Title: YGR126W (Uncharacterized protein YGR126W), Saccharomyces cerevisiae

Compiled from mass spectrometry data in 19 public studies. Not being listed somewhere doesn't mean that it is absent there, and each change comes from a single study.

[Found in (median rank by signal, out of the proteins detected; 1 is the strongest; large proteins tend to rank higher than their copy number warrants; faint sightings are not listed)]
colonies [no. 1700 of 2500 (1 study)]
cultured cells [no. 2200 of 3800 (11 studies, middle half 1500 to 2800)]

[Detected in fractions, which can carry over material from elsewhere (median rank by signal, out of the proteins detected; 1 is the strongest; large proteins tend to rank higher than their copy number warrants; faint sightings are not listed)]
cultured cells, 12,000 g pellet [no. 310 of 3600 (1 study)]
cultured cells, 6,000 g pellet [no. 360 of 4000 (1 study)]
cultured cells, 78,000 g pellet [no. 300 of 2800 (1 study)]
cultured cells, cytosol [no. 400 of 2600 (1 study)]
cultured cells, 1,000 g pellet [no. 600 of 3900 (1 study)]
cultured cells, 3,000 g pellet [no. 640 of 3900 (1 study)]
cultured cells, 24,000 g pellet [no. 630 of 3400 (1 study)]

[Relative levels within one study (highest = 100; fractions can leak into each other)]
fractions of cultured cells: 6,000 g pellet 100, 78,000 g pellet 65, cytosol 64, 12,000 g pellet 63, down to 24,000 g pellet 34

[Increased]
Saccharomyces cerevisiae P1 strain colonies grown 4 days on GMA medium; psr1 psr2 double deletion vs wild type: 1.6-fold (n=3)
chromatin fraction of alpha-factor G1-arrested Saccharomyces cerevisiae cells; Zeocin vs untreated, in wild-type cells: 1.3-fold (n=3)
haploid Saccharomyces cerevisiae cells grown in SCD medium; prior heat shock vs no heat shock, 1 h glucose starvation: 2.3-fold (n=4)

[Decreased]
whole-cell extract of alpha-factor G1-arrested Saccharomyces cerevisiae cells; Zeocin vs untreated, in wild-type cells: 1.4-fold (n=3)
whole-cell extract of alpha-factor G1-arrested Saccharomyces cerevisiae cells; Zeocin vs untreated, in arp8 deletion cells: 1.4-fold (n=3)
Saccharomyces cerevisiae W303-derived yeast cells; atg13 deletion vs wild type, both under nitrogen starvation: 1.6-fold (n=3)

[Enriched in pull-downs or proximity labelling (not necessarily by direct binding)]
anti-GFP pull-downs from rapamycin-treated Saccharomyces cerevisiae cells; eGFP-Atg8 pull-down (wild-type Ede1) vs untagged control: 4.5-fold (n=4)
anti-GFP pull-downs from rapamycin-treated Saccharomyces cerevisiae cells; eGFP-Atg8 pull-down (Ede1 AIM mutant) vs untagged control: 2.9-fold (n=4)
anti-GFP pull-downs from rapamycin-treated Saccharomyces cerevisiae cells; eGFP-Atg8 pull-down vs untagged control: 3.2-fold (n=4)

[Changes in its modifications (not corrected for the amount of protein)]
S155 phosphorylation (P53274): Saccharomyces cerevisiae cells grown in SD medium; 8 days of starvation vs exponential growth, both untreated: 1.7-fold higher (n=3)
S155 phosphorylation (P53274): Saccharomyces cerevisiae cells grown in SD medium; heat shock vs exponential growth, both untreated: 2.4-fold higher (n=3)
S155 phosphorylation (P53274): Saccharomyces cerevisiae BY4741 cells; starvation vs exponential growth: 3.8-fold lower (n=2)
S161 phosphorylation (P53274): Saccharomyces cerevisiae wild-type cells grown in synthetic dextrose complete medium; nitrogen starvation vs exponential growth, wild type: 1.7-fold higher (n=6)
S164 phosphorylation (P53274): Saccharomyces cerevisiae cells grown in synthetic dextrose complete medium; rapamycin for 1 h vs untreated, in npr1 deletion cells: 1.6-fold lower (n=3)
S179 phosphorylation (P53274): Saccharomyces cerevisiae cells grown in SD medium; 8 days of starvation vs exponential growth, both untreated: quantified only in day 8 untreated (n=3)
S182 phosphorylation (P53274): Saccharomyces cerevisiae cells grown in SD medium; 8 days of starvation vs exponential growth, both untreated: quantified only in day 8 untreated (n=3)
S188 phosphorylation (P53274): Saccharomyces cerevisiae cells grown in SD medium; 8 days of starvation vs exponential growth, both untreated: quantified only in day 8 untreated (n=3)
S188 and/or S191 phosphorylation (P53274): Saccharomyces cerevisiae BY4741 cells; starvation vs exponential growth: 3.6-fold lower (n=2)
S191 phosphorylation (P53274): Saccharomyces cerevisiae cells grown in SD medium; 8 days of starvation vs exponential growth, both untreated: quantified only in day 8 untreated (n=3)
S60 phosphorylation (P53274): W303 Saccharomyces cerevisiae cells synchronized in G1 with alpha factor and released; nocodazole mitotic arrest (90 min) vs early S-phase (30 min) after release from G1: 1.3-fold higher (n=3)
S73 and/or S76 phosphorylation (P53274): Saccharomyces cerevisiae cells grown in SD medium; 8 days of starvation vs exponential growth, both untreated: quantified only in day 8 untreated (n=3)
T152 phosphorylation (P53274): Saccharomyces cerevisiae cells grown in synthetic dextrose complete medium; rapamycin for 1 h vs untreated, in npr1 deletion cells: 2.4-fold higher (n=3)
T152 phosphorylation (P53274): Saccharomyces cerevisiae cells grown in SD medium; 8 days of starvation vs exponential growth, both untreated: 2.4-fold higher (n=3)
T152 phosphorylation (P53274): Saccharomyces cerevisiae wild-type cells grown in synthetic dextrose complete medium; nitrogen starvation vs exponential growth, wild type: 2.3-fold higher (n=6)
T152 phosphorylation (P53274): Saccharomyces cerevisiae BY4741 cells; starvation vs exponential growth: 5.9-fold lower (n=2)
T185 phosphorylation (P53274): Saccharomyces cerevisiae cells grown in synthetic dextrose complete medium; rapamycin for 1 h vs untreated, in npr1 deletion cells: 1.7-fold lower (n=3)
T185 phosphorylation (P53274): Saccharomyces cerevisiae wild-type cells grown in synthetic dextrose complete medium; nitrogen starvation vs exponential growth, wild type: 2.1-fold lower (n=6)
T49 phosphorylation (P53274): Saccharomyces cerevisiae cells grown in synthetic dextrose complete medium; rim15 deletion vs wild type, both treated with rapamycin for 1 h: 3.3-fold higher (n=3)
T49 phosphorylation (P53274): Saccharomyces cerevisiae cells grown in synthetic dextrose complete medium; rapamycin for 1 h vs untreated, in npr1 deletion cells: 2.8-fold higher (n=3)
T93 phosphorylation (P53274): Saccharomyces cerevisiae cells grown in synthetic dextrose complete medium; rim15 deletion vs wild type, both treated with rapamycin for 1 h: 2.8-fold higher (n=3)
T93 phosphorylation (P53274): Saccharomyces cerevisiae cells grown in synthetic dextrose complete medium; rapamycin for 1 h vs untreated, in npr1 deletion cells: 1.9-fold higher (n=3)
T93 phosphorylation (P53274): Saccharomyces cerevisiae BY4741 cells; starvation vs exponential growth: 4.3-fold lower (n=2)